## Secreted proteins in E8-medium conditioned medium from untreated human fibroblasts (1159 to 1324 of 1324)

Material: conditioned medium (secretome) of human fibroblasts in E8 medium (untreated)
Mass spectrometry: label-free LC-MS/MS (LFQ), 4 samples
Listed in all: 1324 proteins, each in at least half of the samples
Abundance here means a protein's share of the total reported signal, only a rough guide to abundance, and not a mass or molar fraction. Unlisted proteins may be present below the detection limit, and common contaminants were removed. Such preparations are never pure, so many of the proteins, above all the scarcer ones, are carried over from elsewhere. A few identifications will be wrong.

| rank | gene name | share (ppm) | usual location |
| --- | --- | --- | --- |
| 1159 | LIN7C/LIN7A | 12 | cell membrane and basolateral cell membrane |
| 1160 | LARS1 | 12 | cytoplasm |
| 1161 | TTLL12 | 12 | cytoplasm and midbody |
| 1162 | SUPT16H | 12 | nucleus and chromosome |
| 1163 | AKR7A2 | 12 | mitochondrion and Golgi |
| 1164 | MARS1 | 12 | cytoplasm and cytosol |
| 1165 | HDAC2 | 12 | nucleus and cytoplasm |
| 1166 | ARIH1 | 12 | cytoplasm and nucleus |
| 1167 | SEPTIN7 | 12 | cytoplasm and chromosome |
| 1168 | PAPPA2 | 12 | secreted |
| 1169 | SSRP1 | 12 | nucleus and nucleolus |
| 1170 | NUMA1 | 11 | nucleus and nucleoplasm |
| 1171 | EML4 | 11 | cytoplasm and cytoskeleton |
| 1172 | MVB12A | 11 | cytoplasm and nucleus |
| 1173 | SNRPG/SNRPGP15 | 11 | cytoplasm and cytosol |
| 1174 | RPL3 | 11 | nucleus and nucleolus |
| 1175 | EIF3J | 11 | cytoplasm |
| 1176 | EIF5 | 11 | cytoplasm |
| 1177 | PTPN11 | 11 | cytoplasm and nucleus |
| 1178 | KRT18 | 11 | nucleus and cytoplasm |
| 1179 | ADGRG6 | 11 | cell membrane |
| 1180 | DHX9 | 11 | nucleus and nucleoplasm |
| 1181 | NUDT1 | 11 | cytoplasm and cytosol |
| 1182 | UNC5B | 11 | cell membrane and membrane raft |
| 1183 | PSMD4 | 11 |  |
| 1184 | MYO10 | 11 | cytoplasm and cytosol |
| 1185 | AAMP | 11 | cell membrane and cytoplasm |
| 1186 | PPM1F | 11 |  |
| 1187 | TXNDC12 | 11 | endoplasmic reticulum |
| 1188 | BIN1 | 11 | nucleus and cytoplasm |
| 1189 | TP53I3 | 11 |  |
| 1190 | BID | 10 | cytoplasm and mitochondrion |
| 1191 | NIT1 | 10 | mitochondrion and cytoplasm |
| 1192 | DYNLRB1/DYNLRB2 | 10 | cytoplasm and cytoskeleton |
| 1193 | CHCHD4 | 10 | mitochondrion |
| 1194 | UBFD1 | 10 |  |
| 1195 | CUL1 | 10 |  |
| 1196 | ARMT1 | 10 |  |
| 1197 | NHERF2 | 10 | endomembrane system and nucleus |
| 1198 | CEMIP | 10 | nucleus and cytoplasm |
| 1199 | JAM3 | 10 | cell membrane and cell junction |
| 1200 | TSNAX | 10 | cytoplasm and perinuclear region |
| 1201 | DNAJA1 | 10 | membrane and cytoplasm |
| 1202 | SOD2 | 10 | mitochondrion |
| 1203 | MOB1B/MOB1A | 9.9 | cytoplasm and nucleus |
| 1204 | SERPINA5 | 9.9 | secreted and extracellular space |
| 1205 | P4HA1 | 9.9 | endoplasmic reticulum |
| 1206 | PPM1G | 9.9 | cytoplasm and membrane |
| 1207 | MYL1/MYL3 | 9.8 |  |
| 1208 | FLRT2 | 9.8 | cell membrane and endoplasmic reticulum |
| 1209 | AMPD2 | 9.8 |  |
| 1210 | TNFRSF1A | 9.8 | cell membrane and Golgi |
| 1211 | UBR4 | 9.7 | cytoplasm and cytoskeleton |
| 1212 | HNRNPR | 9.6 | nucleus and microsome |
| 1213 | RHEB | 9.6 | endomembrane system and lysosome |
| 1214 | COPA | 9.6 | cytoplasm and Golgi |
| 1215 | COPS7A | 9.5 | cytoplasm and nucleus |
| 1216 | PDCL3 | 9.4 | cytoplasm and perinuclear region |
| 1217 | ACTL8 | 9.4 | cytoplasm and cytoskeleton |
| 1218 | PSMB6 | 9.4 | cytoplasm and nucleus |
| 1219 | TRAP1 | 9.3 | mitochondrion |
| 1220 | SUMF2 | 9.1 | endoplasmic reticulum |
| 1221 | ALYREF | 9 | nucleus and cytoplasm |
| 1222 | AP2A1 | 9 | cell membrane and membrane |
| 1223 | PDGFC | 8.9 | cytoplasm and cytosol |
| 1224 | ANTXR2 | 8.9 | cell membrane and endoplasmic reticulum |
| 1225 | PLAA | 8.9 | nucleus and cytoplasm |
| 1226 | UBE2S | 8.9 |  |
| 1227 | HEBP1 | 8.8 | cytoplasm |
| 1228 | SLC2A3/SLC2A14 | 8.8 | cell membrane and perikaryon |
| 1229 | MESD | 8.7 | endoplasmic reticulum |
| 1230 | NIT2 | 8.6 | cytoplasm |
| 1231 | PLPBP | 8.5 |  |
| 1232 | LANCL1 | 8.5 | cytoplasm and cell membrane |
| 1233 | ECPAS | 8.4 | endoplasmic reticulum and endosome |
| 1234 | TUBB3 | 8.4 | cytoplasm and cytoskeleton |
| 1235 | NMT1 | 8.3 | cytoplasm and cytosol |
| 1236 | NT5C | 8.2 | cytoplasm |
| 1237 | DNAJC3 | 8.2 | endoplasmic reticulum |
| 1238 | RPL6 | 8.2 | cytoplasm and cytosol |
| 1239 | AGA | 8.2 | lysosome |
| 1240 | DYNC1LI1 | 8.1 | cytoplasm and chromosome |
| 1241 | VTA1 | 8 | cytoplasm and endosome membrane |
| 1242 | RRBP1 | 8 | endoplasmic reticulum |
| 1243 | NIF3L1 | 8 | cytoplasm and nucleus |
| 1244 | HK1 | 7.9 | mitochondrion and cytoplasm |
| 1245 | DCTN1 | 7.9 | cytoplasm and cytoskeleton |
| 1246 | ABCF1 | 7.7 | cytoplasm and nucleus |
| 1247 | CBFB | 7.7 | nucleus |
| 1248 | PIR | 7.6 | nucleus and cytoplasm |
| 1249 | NHLRC2 | 7.5 | cytoplasm and cytosol |
| 1250 | VPS4B | 7.5 | late endosome membrane |
| 1251 | EIF3D | 7.5 | cytoplasm |
| 1252 | EIF3C/EIF3CL | 7.5 | cytoplasm |
| 1253 | PACSIN2 | 7.4 | cytoplasm and cytoskeleton |
| 1254 | RPL13A/RPL13AP3 | 7.4 | cytoplasm |
| 1255 | OXSR1 | 7.4 | cytoplasm |
| 1256 | FLNC | 7.4 | cytoplasm and membrane |
| 1257 | VPS36 | 7.3 | cytoplasm and endosome |
| 1258 | SF3B1 | 7.1 | nucleus |
| 1259 | DNM1L | 7 | cytoplasm and cytosol |
| 1260 | KIF5B | 6.9 | cytoplasm and cytoskeleton |
| 1261 | EIF4E | 6.7 | cytoplasm and p-body |
| 1262 | UBXN1 | 6.7 | cytoplasm |
| 1263 | LRRC47 | 6.7 |  |
| 1264 | ADGRL2 | 6.6 | postsynaptic cell membrane |
| 1265 | LMNB1 | 6.6 | nucleus |
| 1266 | PTP4A2 | 6.6 | cell membrane and early endosome |
| 1267 | PSMD8 | 6.6 |  |
| 1268 | HMGB2 | 6.6 | nucleus and chromosome |
| 1269 | GRPEL1 | 6.6 | mitochondrion |
| 1270 | IGHA2 | 6.5 | secreted and cell membrane |
| 1271 | EIF5B | 6.5 | cytoplasm |
| 1272 | STAT3 | 6.3 | cytoplasm and nucleus |
| 1273 | LGALS3 | 6.1 | cytoplasm and nucleus |
| 1274 | SMPD1 | 6.1 | lysosome and lipid droplet |
| 1275 | SF3A3 | 6.1 | nucleus |
| 1276 | GXYLT1 | 6.1 | membrane |
| 1277 | RRM1 | 6.1 | cytoplasm |
| 1278 | NUDT9 | 6 | mitochondrion |
| 1279 | USP7 | 6 | nucleus and cytoplasm |
| 1280 | ADAM15 | 5.7 | endomembrane system and cell junction |
| 1281 | CIAO1 | 5.7 | cytoplasm |
| 1282 | CLIP1 | 5.6 | cytoplasm and cytoskeleton |
| 1283 | PDE12 | 5.5 | mitochondrion |
| 1284 | DCPS | 5.5 | cytoplasm and nucleus |
| 1285 | ATXN10 | 5.5 | cytoplasm and perinuclear region |
| 1286 | TYMS | 5.3 | nucleus and cytoplasm |
| 1287 | CASP3 | 5.2 | cytoplasm |
| 1288 | SBDS | 5.2 | cytoplasm and nucleus |
| 1289 | SEC24C | 5.2 | cytoplasmic vesicle and copii-coated vesicle membrane |
| 1290 | GLB1 | 5.1 | lysosome and cytoplasm |
| 1291 | GUSB | 4.9 | lysosome |
| 1292 | GBP1 | 4.9 | cytoplasmic vesicle membrane and Golgi |
| 1293 | ASPH | 4.9 | endoplasmic reticulum and sarcoplasmic reticulum membrane |
| 1294 | TOMM34 | 4.7 | cytoplasm and mitochondrion |
| 1295 | AP1G1 | 4.6 | Golgi and cytoplasmic vesicle |
| 1296 | LSM1 | 4.6 | cytoplasm and p-body |
| 1297 | NTN4 | 4.5 | secreted and extracellular space |
| 1298 | CCN3 | 4.2 | secreted and cytoplasm |
| 1299 | CUL3 | 3.8 | nucleus and Golgi |
| 1300 | PDLIM1 | 3.8 | cytoplasm and cytoskeleton |
| 1301 | EDIL3 | 3.8 | secreted |
| 1302 | MCM4 | 3.8 | nucleus and chromosome |
| 1303 | DDX1 | 3.8 | nucleus and cytoplasm |
| 1304 | ULBP3 | 3.7 | cell membrane |
| 1305 | CRLF3 | 3.7 | cytoplasm |
| 1306 | GPHN | 3.6 | postsynaptic cell membrane and cell membrane |
| 1307 | S100A8 | 3.6 | secreted and cytoplasm |
| 1308 | SEMA4C | 3.5 | postsynaptic density membrane and cytoplasmic vesicle |
| 1309 | GSDME | 3.3 | cell membrane and cytoplasm |
| 1310 | APIP | 3.2 | cytoplasm |
| 1311 | ACVR1 | 3.1 | membrane |
| 1312 | ENTPD6 | 2.9 | Golgi and secreted |
| 1313 | SNF8 | 2.9 | cytoplasm and endosome membrane |
| 1314 | SNRPN/SNRPB | 2.8 | nucleus |
| 1315 | NONO | 2.5 | nucleus and nucleolus |
| 1316 | CNTNAP3B/CNTNAP3 | 2.3 | membrane |
| 1317 | CAPNS1 | 2.2 | cytoplasm and cell membrane |
| 1318 | SPAG9 | 2.1 | cytoplasm and perinuclear region |
| 1319 | KPNA2 | 2 | cytoplasm and nucleus |
| 1320 | RTCB | 1.8 | nucleus and cytoplasm |
| 1321 | FRAS1 | 1.7 | cell membrane |
| 1322 | NME1 | 1.3 | cytoplasm and nucleus |
| 1323 | IL24 | 1.1 | secreted |
| 1324 | HMGA1 | 1 | nucleus and chromosome |